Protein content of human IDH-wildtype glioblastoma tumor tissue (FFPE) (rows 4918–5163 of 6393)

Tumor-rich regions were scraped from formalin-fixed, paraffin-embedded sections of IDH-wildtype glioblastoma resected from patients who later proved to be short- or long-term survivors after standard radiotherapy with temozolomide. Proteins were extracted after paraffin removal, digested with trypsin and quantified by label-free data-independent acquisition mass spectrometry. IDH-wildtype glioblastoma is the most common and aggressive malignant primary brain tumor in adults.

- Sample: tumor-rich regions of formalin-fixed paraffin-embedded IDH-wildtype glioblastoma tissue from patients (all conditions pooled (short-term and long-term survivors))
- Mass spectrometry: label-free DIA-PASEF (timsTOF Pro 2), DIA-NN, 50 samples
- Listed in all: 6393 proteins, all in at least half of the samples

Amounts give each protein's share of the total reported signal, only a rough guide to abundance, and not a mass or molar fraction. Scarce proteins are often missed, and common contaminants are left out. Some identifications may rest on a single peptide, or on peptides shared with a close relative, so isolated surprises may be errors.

| rank | gene | protein | amount (ppm) | found in |
| --- | --- | --- | --- | --- |
| 4918 | STAT6 | Signal transducer and activator of transcription 6 | 18 | 47/50 |
| 4919 | ANKRD44 | Serine/threonine-protein phosphatase 6 regulatory ankyrin repeat subunit B | 18 | 49/50 |
| 4920 | ALDH3B1 | Aldehyde dehydrogenase family 3 member B1 | 18 | 34/50 |
| 4921 | DTX3 | Probable E3 ubiquitin-protein ligase DTX3 | 17 | 33/50 |
| 4922 | TUBGCP6 | Gamma-tubulin complex component 6 | 17 | 40/50 |
| 4923 | STAU2 | Double-stranded RNA-binding protein Staufen homolog 2 | 17 | 48/50 |
| 4924 | TMCC3 | Transmembrane and coiled-coil domain protein 3 | 17 | 39/50 |
| 4925 | SLC41A3 | Solute carrier family 41 member 3 | 17 | 49/50 |
| 4926 | MMGT1 | ER membrane protein complex subunit 5 | 17 | 49/50 |
| 4927 | DEGS1 | Sphingolipid delta(4)-desaturase DES1 | 17 | 50/50 |
| 4928 | SLC6A1 | Sodium- and chloride-dependent GABA transporter 1 | 17 | 38/50 |
| 4929 | TMEM165 | Putative divalent cation/proton antiporter TMEM165 | 17 | 48/50 |
| 4930 | PEX3 | Peroxisomal biogenesis factor 3 | 17 | 49/50 |
| 4931 | TMEM55A |  | 17 | 50/50 |
| 4932 | ORC5 | Origin recognition complex subunit 5 | 17 | 43/50 |
| 4933 | DDX56 | Probable ATP-dependent RNA helicase DDX56 | 17 | 45/50 |
| 4934 | ACTR3B | Actin-related protein 3B | 17 | 37/50 |
| 4935 | CHRAC1 | Chromatin accessibility complex protein 1 | 17 | 34/50 |
| 4936 | DYNC1I1 | Cytoplasmic dynein 1 intermediate chain 1 | 17 | 45/50 |
| 4937 | C7orf55 |  | 17 | 47/50 |
| 4938 | ARAP3 | Arf-GAP with Rho-GAP domain, ANK repeat and PH domain-containing protein 3 | 17 | 49/50 |
| 4939 | NUDT2 | Bis(5'-nucleosyl)-tetraphosphatase [asymmetrical] | 17 | 47/50 |
| 4940 | WAPAL |  | 17 | 45/50 |
| 4941 | CDH10 | Cadherin-10 | 17 | 35/50 |
| 4942 | DPYS | Dihydropyrimidinase | 17 | 43/50 |
| 4943 | LONRF2 | LON peptidase N-terminal domain and RING finger protein 2 | 17 | 40/50 |
| 4944 | POP1 | Ribonucleases P/MRP protein subunit POP1 | 17 | 50/50 |
| 4945 | FSIP2 | Fibrous sheath-interacting protein 2 | 17 | 48/50 |
| 4946 | TBL1XR1 | F-box-like/WD repeat-containing protein TBL1XR1 | 17 | 48/50 |
| 4947 | GRIA3 | Glutamate receptor 3 | 17 | 47/50 |
| 4948 | GDE1 | Glycerophosphodiester phosphodiesterase 1 | 17 | 49/50 |
| 4949 | TXNDC9 | Thioredoxin domain-containing protein 9 | 17 | 45/50 |
| 4950 | NOSIP | Nitric oxide synthase-interacting protein | 17 | 37/50 |
| 4951 | CDK7 | Cyclin-dependent kinase 7 | 17 | 40/50 |
| 4952 | LOX | Protein-lysine 6-oxidase | 17 | 45/50 |
| 4953 | WDR12 | Ribosome biogenesis protein WDR12 | 17 | 49/50 |
| 4954 | MCMBP | Mini-chromosome maintenance complex-binding protein | 17 | 47/50 |
| 4955 | LGI3 | Leucine-rich repeat LGI family member 3 | 17 | 31/50 |
| 4956 | CHIT1 | Chitotriosidase-1 | 17 | 30/50 |
| 4957 | KRR1 | KRR1 small subunit processome component homolog | 17 | 46/50 |
| 4958 | TMEM2 |  | 17 | 38/50 |
| 4959 | RNF11 | RING finger protein 11 | 17 | 40/50 |
| 4960 | CIT | Citron Rho-interacting kinase | 17 | 37/50 |
| 4961 | ADSSL1 |  | 17 | 41/50 |
| 4962 | HAPLN1 | Hyaluronan and proteoglycan link protein 1 | 17 | 40/50 |
| 4963 | PBX1 | Pre-B-cell leukemia transcription factor 1 | 17 | 49/50 |
| 4964 | NPRL3 | GATOR1 complex protein NPRL3 | 17 | 45/50 |
| 4965 | COPS7B | COP9 signalosome complex subunit 7b | 17 | 50/50 |
| 4966 | MRPS15 | Small ribosomal subunit protein uS15m | 17 | 46/50 |
| 4967 | LRCH3 | DISP complex protein LRCH3 | 17 | 46/50 |
| 4968 | DPH2 | 2-(3-amino-3-carboxypropyl)histidine synthase subunit 2 | 17 | 46/50 |
| 4969 | ARHGEF11 | Rho guanine nucleotide exchange factor 11 | 17 | 49/50 |
| 4970 | SESN3 | Sestrin-3 | 17 | 43/50 |
| 4971 | ARMCX2 | Armadillo repeat-containing X-linked protein 2 | 17 | 48/50 |
| 4972 | GBA2 | Non-lysosomal glucosylceramidase | 17 | 40/50 |
| 4973 | PHACTR4 | Phosphatase and actin regulator 4 | 17 | 48/50 |
| 4974 | PLSCR3 | Phospholipid scramblase 3 | 17 | 32/50 |
| 4975 | GLT8D1 | Glycosyltransferase 8 domain-containing protein 1 | 17 | 48/50 |
| 4976 | LPL | Lipoprotein lipase | 17 | 39/50 |
| 4977 | FAAH | Fatty-acid amide hydrolase 1 | 17 | 36/50 |
| 4978 | CBX1 | Chromobox protein homolog 1 | 17 | 48/50 |
| 4979 | GPSM3 | G-protein-signaling modulator 3 | 17 | 48/50 |
| 4980 | EFNB3 | Ephrin-B3 | 17 | 38/50 |
| 4981 | APLP2 | Amyloid beta precursor like protein 2 | 17 | 49/50 |
| 4982 | SMPD4 | Sphingomyelin phosphodiesterase 4 | 17 | 48/50 |
| 4983 | FNBP1L | Formin-binding protein 1-like | 17 | 47/50 |
| 4984 | NOL6 | Nucleolar protein 6 | 17 | 48/50 |
| 4985 | PARP10 | Protein mono-ADP-ribosyltransferase PARP10 | 17 | 48/50 |
| 4986 | LUZP1 | Leucine zipper protein 1 | 17 | 44/50 |
| 4987 | FXN | Frataxin, mitochondrial | 17 | 44/50 |
| 4988 | MBD3 | Methyl-CpG-binding domain protein 3 | 17 | 46/50 |
| 4989 | TMEM259 | Membralin | 17 | 45/50 |
| 4990 | TTC4 | Tetratricopeptide repeat protein 4 | 17 | 41/50 |
| 4991 | TPST1 | Protein-tyrosine sulfotransferase 1 | 17 | 46/50 |
| 4992 | NTRK2 | BDNF/NT-3 growth factors receptor | 17 | 41/50 |
| 4993 | ATN1 | Atrophin-1 | 17 | 42/50 |
| 4994 | COG8 | Conserved oligomeric Golgi complex subunit 8 | 17 | 50/50 |
| 4995 | RPS6KA4 | Ribosomal protein S6 kinase alpha-4 | 17 | 45/50 |
| 4996 | DGKZ | Diacylglycerol kinase zeta | 17 | 49/50 |
| 4997 | ERGIC3 | Endoplasmic reticulum-Golgi intermediate compartment protein 3 | 17 | 50/50 |
| 4998 | MAPKAPK3 | MAP kinase-activated protein kinase 3 | 17 | 33/50 |
| 4999 | SHC1 | SHC-transforming protein 1 | 17 | 43/50 |
| 5000 | NELFE | Negative elongation factor E | 17 | 49/50 |
| 5001 | NLE1 | Notchless protein homolog 1 | 17 | 46/50 |
| 5002 | SLC8A1 | Sodium/calcium exchanger 1 | 17 | 43/50 |
| 5003 | KAZN | Kazrin | 17 | 49/50 |
| 5004 | CUEDC1 | CUE domain-containing protein 1 | 17 | 44/50 |
| 5005 | WDR70 | WD repeat-containing protein 70 | 17 | 44/50 |
| 5006 | QSOX2 | Sulfhydryl oxidase 2 | 17 | 46/50 |
| 5007 | CRADD | Death domain-containing protein CRADD | 17 | 49/50 |
| 5008 | C17orf75 | Protein Njmu-R1 | 17 | 49/50 |
| 5009 | IFIT5 | Interferon-induced protein with tetratricopeptide repeats 5 | 17 | 49/50 |
| 5010 | OPALIN | Opalin | 17 | 28/50 |
| 5011 | CPN1 | Carboxypeptidase N catalytic chain | 17 | 35/50 |
| 5012 | LYAR | Cell growth-regulating nucleolar protein | 17 | 31/50 |
| 5013 | SERPINA5 | Plasma serine protease inhibitor | 17 | 45/50 |
| 5014 | STX10 | Syntaxin-10 | 17 | 40/50 |
| 5015 | ARHGEF26 | Rho guanine nucleotide exchange factor 26 | 17 | 43/50 |
| 5016 | EHHADH | Peroxisomal bifunctional enzyme | 17 | 44/50 |
| 5017 | UNC119 | Protein unc-119 homolog A | 17 | 35/50 |
| 5018 | TRIM36 | E3 ubiquitin-protein ligase TRIM36 | 17 | 39/50 |
| 5019 | CALB1 | Calbindin | 17 | 27/50 |
| 5020 | TTI1 | TELO2-interacting protein 1 homolog | 17 | 49/50 |
| 5021 | RAB22A | Ras-related protein Rab-22A | 17 | 49/50 |
| 5022 | NOB1 | RNA-binding protein NOB1 | 17 | 32/50 |
| 5023 | RAI14 | Ankycorbin | 17 | 46/50 |
| 5024 | COL4A6 | Collagen alpha-6(IV) chain | 17 | 43/50 |
| 5025 | RNASEH2A | Ribonuclease H2 subunit A | 16 | 44/50 |
| 5026 | EXOSC5 | Exosome complex component RRP46 | 16 | 49/50 |
| 5027 | UBR5 | E3 ubiquitin-protein ligase UBR5 | 16 | 50/50 |
| 5028 | LSMD1 |  | 16 | 48/50 |
| 5029 | LST1 | Leukocyte-specific transcript 1 protein | 16 | 39/50 |
| 5030 | C2orf49 | Ashwin | 16 | 42/50 |
| 5031 | PRKCG | Protein kinase C gamma type | 16 | 29/50 |
| 5032 | XYLT2 | Xylosyltransferase 2 | 16 | 45/50 |
| 5033 | AGFG2 | Arf-GAP domain and FG repeat-containing protein 2 | 16 | 48/50 |
| 5034 | EFR3B | Protein EFR3 homolog B | 16 | 37/50 |
| 5035 | ADAM23 | Disintegrin and metalloproteinase domain-containing protein 23 | 16 | 35/50 |
| 5036 | ACSS2 | Acetyl-coenzyme A synthetase, cytoplasmic | 16 | 48/50 |
| 5037 | UTP15 | U3 small nucleolar RNA-associated protein 15 homolog | 16 | 46/50 |
| 5038 | MOSPD2 | Motile sperm domain-containing protein 2 | 16 | 46/50 |
| 5039 | KCNN3 | Small conductance calcium-activated potassium channel protein 3 | 16 | 42/50 |
| 5040 | DYNLT1 | Dynein light chain Tctex-type 1 | 16 | 49/50 |
| 5041 | ERCC2 | General transcription and DNA repair factor IIH helicase subunit XPD | 16 | 46/50 |
| 5042 | PLEKHF1 | Pleckstrin homology domain-containing family F member 1 | 16 | 41/50 |
| 5043 | ARFGEF3 | Brefeldin A-inhibited guanine nucleotide-exchange protein 3 | 16 | 49/50 |
| 5044 | PBLD | Phenazine biosynthesis-like domain-containing protein | 16 | 41/50 |
| 5045 | POU3F2 | POU domain, class 3, transcription factor 2 | 16 | 37/50 |
| 5046 | SEC14L4 | SEC14-like protein 4 | 16 | 42/50 |
| 5047 | TTC19 | Tetratricopeptide repeat protein 19, mitochondrial | 16 | 41/50 |
| 5048 | GSTM4 | Glutathione S-transferase Mu 4 | 16 | 43/50 |
| 5049 | TRIM14 | Tripartite motif-containing protein 14 | 16 | 40/50 |
| 5050 | PPP1R3F | Protein phosphatase 1 regulatory subunit 3F | 16 | 45/50 |
| 5051 | F8A1 | 40-kDa huntingtin-associated protein | 16 | 50/50 |
| 5052 | FAM20C | Extracellular serine/threonine protein kinase FAM20C | 16 | 41/50 |
| 5053 | POMGNT1 | Protein O-linked-mannose beta-1,2-N-acetylglucosaminyltransferase 1 | 16 | 38/50 |
| 5054 | RPS6KA1 | Ribosomal protein S6 kinase alpha-1 | 16 | 47/50 |
| 5055 | WTAP | Pre-mRNA-splicing regulator WTAP | 16 | 50/50 |
| 5056 | FMOD | Fibromodulin | 16 | 31/50 |
| 5057 | SSNA1 | Microtubule nucleation factor SSNA1 | 16 | 43/50 |
| 5058 | VIPAS39 | Spermatogenesis-defective protein 39 homolog | 16 | 48/50 |
| 5059 | C3orf58 |  | 16 | 39/50 |
| 5060 | ASPA | Aspartoacylase | 16 | 35/50 |
| 5061 | AP5S1 | AP-5 complex subunit sigma-1 | 16 | 48/50 |
| 5062 | FOXRED1 | FAD-dependent oxidoreductase domain-containing protein 1 | 16 | 47/50 |
| 5063 | MAGED4 | Melanoma-associated antigen D4 | 16 | 46/50 |
| 5064 | TRABD | TraB domain-containing protein | 16 | 27/50 |
| 5065 | EPM2A |  | 16 | 46/50 |
| 5066 | RASAL1 | RasGAP-activating-like protein 1 | 16 | 32/50 |
| 5067 | CEACAM8 | Cell adhesion molecule CEACAM8 | 16 | 42/50 |
| 5068 | PIK3R2 | Phosphatidylinositol 3-kinase regulatory subunit beta | 16 | 50/50 |
| 5069 | OSBPL11 | Oxysterol-binding protein-related protein 11 | 16 | 47/50 |
| 5070 | PITPNM2 | Membrane-associated phosphatidylinositol transfer protein 2 | 16 | 47/50 |
| 5071 | GNG5 | Guanine nucleotide-binding protein G(I)/G(S)/G(O) subunit gamma-5 | 16 | 47/50 |
| 5072 | SRA1 | Steroid receptor RNA activator 1 | 16 | 49/50 |
| 5073 | SOS1 | Son of sevenless homolog 1 | 16 | 46/50 |
| 5074 | IP6K1 | Inositol hexakisphosphate kinase 1 | 16 | 42/50 |
| 5075 | UBE2A | Ubiquitin-conjugating enzyme E2 A | 16 | 45/50 |
| 5076 | TSC22D2 | TSC22 domain family protein 2 | 16 | 39/50 |
| 5077 | SERINC1 | Serine incorporator 1 | 16 | 49/50 |
| 5078 | RCBTB2 | RCC1 and BTB domain-containing protein 2 | 16 | 42/50 |
| 5079 | HEATR5A | HEAT repeat-containing protein 5A | 16 | 46/50 |
| 5080 | DENND2A | DENN domain-containing protein 2A | 16 | 44/50 |
| 5081 | SMG1 | Serine/threonine-protein kinase SMG1 | 16 | 46/50 |
| 5082 | SLFN5 | Schlafen family member 5 | 16 | 43/50 |
| 5083 | NECAB2 | N-terminal EF-hand calcium-binding protein 2 | 16 | 34/50 |
| 5084 | DDX24 | ATP-dependent RNA helicase DDX24 | 16 | 50/50 |
| 5085 | LMTK2 | Serine/threonine-protein kinase LMTK2 | 16 | 40/50 |
| 5086 | C17orf85 |  | 16 | 47/50 |
| 5087 | USHBP1 | Harmonin-binding protein USHBP1 | 16 | 46/50 |
| 5088 | MAN2B2 | Epididymis-specific alpha-mannosidase | 16 | 49/50 |
| 5089 | SNX21 | Sorting nexin-21 | 16 | 49/50 |
| 5090 | HPS5 | BLOC-2 complex member HPS5 | 16 | 49/50 |
| 5091 | NIPBL | Nipped-B-like protein | 16 | 45/50 |
| 5092 | TTC8 | Tetratricopeptide repeat protein 8 | 16 | 43/50 |
| 5093 | MTMR14 | Phosphatidylinositol-3,5-bisphosphate 3-phosphatase MTMR14 | 16 | 47/50 |
| 5094 | UQCR11 | Cytochrome b-c1 complex subunit 10 | 16 | 40/50 |
| 5095 | SUFU | Suppressor of fused homolog | 16 | 38/50 |
| 5096 | TMEM87A | Transmembrane protein 87A | 16 | 47/50 |
| 5097 | C10orf35 |  | 16 | 29/50 |
| 5098 | IFRG15 |  | 16 | 49/50 |
| 5099 | NGEF | Ephexin-1 | 16 | 39/50 |
| 5100 | ANKS1A | Ankyrin repeat and SAM domain-containing protein 1A | 16 | 47/50 |
| 5101 | ALPL | Alkaline phosphatase, tissue-nonspecific isozyme | 16 | 38/50 |
| 5102 | OPTN | Optineurin | 16 | 49/50 |
| 5103 | DPP8 | Dipeptidyl peptidase 8 | 16 | 43/50 |
| 5104 | SYTL4 | Synaptotagmin-like protein 4 | 16 | 38/50 |
| 5105 | GAS2L1 | GAS2-like protein 1 | 16 | 44/50 |
| 5106 | TFB1M | Dimethyladenosine transferase 1, mitochondrial | 16 | 41/50 |
| 5107 | ACAD10 | Acyl-CoA dehydrogenase family member 10 | 16 | 45/50 |
| 5108 | CA4 | Carbonic anhydrase 4 | 16 | 36/50 |
| 5109 | SMEK1 |  | 16 | 47/50 |
| 5110 | CSNK2A1 | Casein kinase II subunit alpha | 16 | 41/50 |
| 5111 | CHM | Rab proteins geranylgeranyltransferase component A 1 | 16 | 50/50 |
| 5112 | LAMA1 | Laminin subunit alpha-1 | 16 | 45/50 |
| 5113 | AAR2 | Protein AAR2 homolog | 16 | 47/50 |
| 5114 | CEP170B | Centrosomal protein of 170 kDa protein B | 16 | 47/50 |
| 5115 | MAP3K6 | Mitogen-activated protein kinase kinase kinase 6 | 16 | 48/50 |
| 5116 | OLFM2 | Noelin-2 | 16 | 40/50 |
| 5117 | SLC7A11 | Cystine/glutamate transporter | 16 | 32/50 |
| 5118 | TACO1 | Translational activator of cytochrome c oxidase 1 | 16 | 50/50 |
| 5119 | ACP6 | Lysophosphatidic acid phosphatase type 6 | 16 | 29/50 |
| 5120 | PPM1H | Protein phosphatase 1H | 16 | 38/50 |
| 5121 | MICALL1 | MICAL-like protein 1 | 15 | 47/50 |
| 5122 | PARN | Poly(A)-specific ribonuclease PARN | 15 | 46/50 |
| 5123 | ARSD | Arylsulfatase D | 15 | 48/50 |
| 5124 | IGHD | Immunoglobulin heavy constant delta | 15 | 27/50 |
| 5125 | MKI67IP |  | 15 | 48/50 |
| 5126 | F9 | Coagulation factor IX | 15 | 30/50 |
| 5127 | DESI1 | Desumoylating isopeptidase 1 | 15 | 27/50 |
| 5128 | ARHGEF10 | Rho guanine nucleotide exchange factor 10 | 15 | 49/50 |
| 5129 | PHIP | PH-interacting protein | 15 | 49/50 |
| 5130 | MAPK8IP1 | C-Jun-amino-terminal kinase-interacting protein 1 | 15 | 40/50 |
| 5131 | ALG13 | UDP-N-acetylglucosamine transferase subunit ALG13 | 15 | 45/50 |
| 5132 | RIF1 | Telomere-associated protein RIF1 | 15 | 48/50 |
| 5133 | ABCC1 | Multidrug resistance-associated protein 1 | 15 | 48/50 |
| 5134 | FBLN7 | Fibulin-7 | 15 | 38/50 |
| 5135 | NMI | N-myc-interactor | 15 | 41/50 |
| 5136 | KATNB1 | Katanin p80 WD40 repeat-containing subunit B1 | 15 | 45/50 |
| 5137 | LYSMD1 | LysM and putative peptidoglycan-binding domain-containing protein 1 | 15 | 47/50 |
| 5138 | MTFP1 | Mitochondrial fission process protein 1 | 15 | 39/50 |
| 5139 | MVB12B | Multivesicular body subunit 12B | 15 | 45/50 |
| 5140 | CIRH1A |  | 15 | 47/50 |
| 5141 | SDHC | Succinate dehydrogenase cytochrome b560 subunit, mitochondrial | 15 | 42/50 |
| 5142 | FAM65A |  | 15 | 46/50 |
| 5143 | NPTXR | Neuronal pentraxin receptor | 15 | 32/50 |
| 5144 | PGLYRP1 | Peptidoglycan recognition protein 1 | 15 | 26/50 |
| 5145 | ASAP2 | Arf-GAP with SH3 domain, ANK repeat and PH domain-containing protein 2 | 15 | 47/50 |
| 5146 | TTC26 |  | 15 | 49/50 |
| 5147 | TMEM55B |  | 15 | 44/50 |
| 5148 | CCDC51 | Mitochondrial potassium channel | 15 | 45/50 |
| 5149 | UNK | RING finger protein unkempt homolog | 15 | 48/50 |
| 5150 | MRPL27 | Large ribosomal subunit protein bL27m | 15 | 42/50 |
| 5151 | STK24 | Serine/threonine-protein kinase 24 | 15 | 49/50 |
| 5152 | CEND1 | Cell cycle exit and neuronal differentiation protein 1 | 15 | 48/50 |
| 5153 | PSME4 | Proteasome activator complex subunit 4 | 15 | 49/50 |
| 5154 | LPIN2 | Phosphatidate phosphatase LPIN2 | 15 | 42/50 |
| 5155 | NEXN | Nexilin | 15 | 46/50 |
| 5156 | GALNT1 | Polypeptide N-acetylgalactosaminyltransferase 1 | 15 | 44/50 |
| 5157 | ATG4B | Cysteine protease ATG4B | 15 | 49/50 |
| 5158 | DLGAP4 | Disks large-associated protein 4 | 15 | 47/50 |
| 5159 | LRCH4 | Leucine-rich repeat and calponin homology domain-containing protein 4 | 15 | 48/50 |
| 5160 | COMTD1 | Catechol O-methyltransferase domain-containing protein 1 | 15 | 32/50 |
| 5161 | SPPL2A | Signal peptide peptidase-like 2A | 15 | 45/50 |
| 5162 | CES1 | Liver carboxylesterase 1 | 15 | 29/50 |
| 5163 | APBA2 | Amyloid-beta A4 precursor protein-binding family A member 2 | 15 | 43/50 |